Protein content of human ovarian cortex cells cultured as 3D Silk-Ovarioids (1 to 289 of 579)

Somatic cells were dissociated from the ovarian cortex of adults undergoing gender-affirming surgery, who had been receiving androgen treatment. The cells were seeded onto Biosilk, a silk-protein foam scaffold, then detached to float and compact into three-dimensional structures called Silk-Ovarioids. These were kept for 42 days in low-glucose DMEM with fetal bovine serum. The model aims to reproduce the mix of granulosa, stromal, endothelial and perivascular cells found in the ovary.

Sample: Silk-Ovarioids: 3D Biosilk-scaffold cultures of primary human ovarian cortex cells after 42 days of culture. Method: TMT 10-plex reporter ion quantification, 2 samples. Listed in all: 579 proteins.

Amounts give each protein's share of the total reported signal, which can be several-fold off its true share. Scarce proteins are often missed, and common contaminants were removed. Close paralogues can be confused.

| gene name | amount (%) |
| --- | --- |
| MYH9 | 4 |
| MYH10 | 2.8 |
| FLNA | 2.4 |
| VIM | 2.1 |
| LMNA | 2.1 |
| FN1 | 2.1 |
| AHNAK | 1.9 |
| ANXA2 | 1.8 |
| ANXA5 | 1.5 |
| HSPA5 | 1.5 |
| TPM4 | 1.3 |
| PLEC | 1.2 |
| ACTA2 | 1.2 |
| CALD1 | 1.1 |
| HTRA1 | 1 |
| TNC | 1 |
| ACTN4 | 0.98 |
| HSPA8 | 0.95 |
| ANXA6 | 0.92 |
| COL1A1 | 0.89 |
| HSP90B1 | 0.86 |
| ACTN1 | 0.86 |
| THBS1 | 0.84 |
| PPIB | 0.83 |
| P4HB | 0.75 |
| COL1A2 | 0.75 |
| TPM1 | 0.73 |
| HSPG2 | 0.68 |
| CALM3 | 0.68 |
| MYH11 | 0.65 |
| PKM | 0.64 |
| CALU | 0.62 |
| TAGLN | 0.61 |
| SERPINH1 | 0.59 |
| PSAP | 0.54 |
| PDIA3 | 0.52 |
| CALR | 0.52 |
| CAVIN1 | 0.51 |
| ANXA1 | 0.48 |
| RRBP1 | 0.48 |
| MYL12B | 0.47 |
| HNRNPA1 | 0.47 |
| RCN1 | 0.47 |
| MYL6 | 0.46 |
| BASP1 | 0.45 |
| MSN | 0.45 |
| CTSD | 0.42 |
| CKAP4 | 0.42 |
| VCAN | 0.42 |
| COL3A1 | 0.41 |
| NCL | 0.39 |
| H1-4 | 0.39 |
| ITGB1 | 0.38 |
| HSP90AB1 | 0.38 |
| GSN | 0.37 |
| LAMP1 | 0.37 |
| TPI1 | 0.37 |
| VCL | 0.37 |
| EEF1A1 | 0.37 |
| PPIA | 0.36 |
| TUBA1B | 0.35 |
| CFL1 | 0.34 |
| HNRNPC | 0.34 |
| H2BC12 | 0.33 |
| TUBB | 0.33 |
| GAPDH | 0.33 |
| HNRNPA2B1 | 0.33 |
| ATP5F1A | 0.32 |
| FKBP10 | 0.32 |
| GNS | 0.32 |
| HEXB | 0.31 |
| ATP5F1B | 0.31 |
| ANXA4 | 0.31 |
| CTSB | 0.3 |
| CLU | 0.3 |
| CTTN | 0.3 |
| NPC2 | 0.29 |
| HSPD1 | 0.29 |
| TLN1 | 0.29 |
| P4HA1 | 0.29 |
| TAGLN2 | 0.28 |
| ALDOA | 0.27 |
| MGP | 0.27 |
| S100A11 | 0.27 |
| SERPINE2 | 0.27 |
| FAP | 0.27 |
| HNRNPK | 0.27 |
| H4C1 | 0.27 |
| LTBP2 | 0.27 |
| CLTC | 0.26 |
| FBN1 | 0.26 |
| LGALS3BP | 0.26 |
| ACTB | 0.25 |
| SPTAN1 | 0.25 |
| CSRP1 | 0.25 |
| NPM1 | 0.25 |
| NUCB1 | 0.24 |
| PLBD2 | 0.24 |
| CNN1 | 0.24 |
| PRKCSH | 0.23 |
| SPARC | 0.23 |
| MARCKS | 0.23 |
| TKT | 0.22 |
| LASP1 | 0.22 |
| EMILIN1 | 0.22 |
| VCP | 0.22 |
| IGFBP5 | 0.22 |
| EFEMP1 | 0.22 |
| LGALS1 | 0.21 |
| YWHAG | 0.21 |
| SYNCRIP | 0.21 |
| HNRNPD | 0.21 |
| PRDX1 | 0.21 |
| RPS19 | 0.2 |
| SCARB2 | 0.2 |
| PFN1 | 0.2 |
| PDLIM5 | 0.2 |
| HSPA1B | 0.2 |
| H1-5 | 0.2 |
| MMP14 | 0.2 |
| TXNDC5 | 0.19 |
| SOD1 | 0.19 |
| H3C1 | 0.19 |
| RBMX | 0.19 |
| PLS3 | 0.19 |
| LAMC1 | 0.19 |
| HSPB1 | 0.19 |
| DPYSL3 | 0.19 |
| MVP | 0.19 |
| RCN3 | 0.18 |
| APOE | 0.18 |
| MAP4 | 0.18 |
| PRDX3 | 0.18 |
| CLTA | 0.17 |
| HYOU1 | 0.17 |
| PLIN3 | 0.17 |
| ANGPTL2 | 0.17 |
| PGK1 | 0.17 |
| PEBP1 | 0.17 |
| TGFBI | 0.17 |
| YWHAE | 0.17 |
| PDIA4 | 0.16 |
| RPS21 | 0.16 |
| MYDGF | 0.16 |
| PABPC1 | 0.16 |
| LRP1 | 0.16 |
| EEF2 | 0.16 |
| HMGB1 | 0.16 |
| APP | 0.16 |
| NUCB2 | 0.16 |
| COL6A3 | 0.16 |
| H2AX | 0.16 |
| THBS2 | 0.15 |
| RPL23A | 0.15 |
| LMNB2 | 0.15 |
| CANX | 0.15 |
| SFRP4 | 0.15 |
| RPS27A | 0.15 |
| NME2 | 0.15 |
| TXN | 0.15 |
| FBLN2 | 0.15 |
| COL12A1 | 0.15 |
| TIMP1 | 0.15 |
| VDAC1 | 0.14 |
| POSTN | 0.14 |
| GANAB | 0.14 |
| COL15A1 | 0.14 |
| SLC25A5 | 0.14 |
| SFPQ | 0.14 |
| PRDX2 | 0.14 |
| MDH2 | 0.14 |
| HNRNPA3 | 0.13 |
| RPLP2 | 0.13 |
| EEF1D | 0.13 |
| MANF | 0.13 |
| HSPA9 | 0.13 |
| YWHAZ | 0.13 |
| PDLIM7 | 0.13 |
| SRSF1 | 0.13 |
| H1-0 | 0.13 |
| NAGLU | 0.12 |
| GAA | 0.12 |
| GSTP1 | 0.12 |
| SERBP1 | 0.12 |
| HSPE1 | 0.12 |
| LDHA | 0.12 |
| UCHL1 | 0.12 |
| UBA1 | 0.12 |
| MYOF | 0.12 |
| ERP29 | 0.11 |
| LGALS3 | 0.11 |
| CNN3 | 0.11 |
| RAB1A | 0.11 |
| COL6A2 | 0.11 |
| RPN1 | 0.11 |
| S100A6 | 0.11 |
| RPL3 | 0.11 |
| FUBP1 | 0.11 |
| FHL2 | 0.11 |
| ARHGDIA | 0.11 |
| IGFBP7 | 0.11 |
| LRPAP1 | 0.11 |
| HDLBP | 0.11 |
| PALLD | 0.11 |
| HEXA | 0.11 |
| GPI | 0.11 |
| CCDC80 | 0.11 |
| RPL13 | 0.11 |
| CAP1 | 0.1 |
| RPL17 | 0.1 |
| SPTBN1 | 0.1 |
| ZYX | 0.1 |
| S100A10 | 0.1 |
| TGM2 | 0.1 |
| CTSA | 0.1 |
| NID2 | 0.1 |
| TMOD3 | 0.1 |
| PTBP1 | 0.1 |
| P4HA2 | 0.099 |
| FBLN1 | 0.098 |
| SEPTIN7 | 0.097 |
| COL6A1 | 0.097 |
| PDLIM1 | 0.097 |
| HSP90AA1 | 0.096 |
| TPT1 | 0.095 |
| PDIA6 | 0.095 |
| SH3BGRL | 0.095 |
| SEPTIN11 | 0.095 |
| FLNC | 0.094 |
| H2AC4 | 0.094 |
| THY1 | 0.093 |
| RACK1 | 0.093 |
| HLA-A | 0.092 |
| SET | 0.091 |
| DSTN | 0.091 |
| TXNRD1 | 0.091 |
| TMSB4X | 0.09 |
| ACAN | 0.09 |
| PTMA | 0.09 |
| RPS16 | 0.09 |
| RPS7 | 0.089 |
| SEC31A | 0.089 |
| CSRP2 | 0.088 |
| MFGE8 | 0.088 |
| ANP32A | 0.086 |
| CAPZB | 0.086 |
| IGFBP3 | 0.086 |
| RPSA | 0.085 |
| RPL12 | 0.085 |
| HNRNPM | 0.085 |
| MFAP4 | 0.085 |
| YBX3 | 0.083 |
| PDLIM3 | 0.083 |
| RPL7A | 0.083 |
| FTH1 | 0.083 |
| LTBP1 | 0.082 |
| HNRNPU | 0.082 |
| NUCKS1 | 0.082 |
| ATP5IF1 | 0.082 |
| GLB1 | 0.082 |
| RAD23B | 0.081 |
| STIP1 | 0.081 |
| RPN2 | 0.081 |
| WDR1 | 0.08 |
| LRRC59 | 0.08 |
| LAMP2 | 0.079 |
| PDAP1 | 0.079 |
| MYLK | 0.079 |
| EIF4A1 | 0.079 |
| HNRNPR | 0.078 |
| P3H1 | 0.078 |
| S100A13 | 0.077 |
| FKBP9 | 0.077 |
| ARF3 | 0.077 |
| SEPTIN2 | 0.077 |
| SH3BGRL3 | 0.077 |
| BGN | 0.076 |
| YWHAB | 0.076 |
| CTSL | 0.076 |
| B2M | 0.076 |
| EHD2 | 0.076 |
| RPS25 | 0.076 |
| FHL1 | 0.075 |
| SOD3 | 0.075 |
| IQGAP1 | 0.074 |
| CRIP2 | 0.074 |
| DPYSL2 | 0.074 |
| KHDRBS1 | 0.073 |
| PML | 0.073 |

The most abundant proteins are cytoskeletal and matrix components typical of fibroblast-like stromal cells, including non-muscle myosins, filamin A, vimentin, fibronectin, tenascin and type I and III collagens. Smooth-muscle actin, myosin-11, caldesmon and transgelin also rank high, which fits myofibroblast or perivascular cells. ER chaperones and collagen-folding proteins such as BiP, endoplasmin, protein disulfide-isomerase, serpin H1 and cyclophilin B are prominent, consistent with active matrix secretion.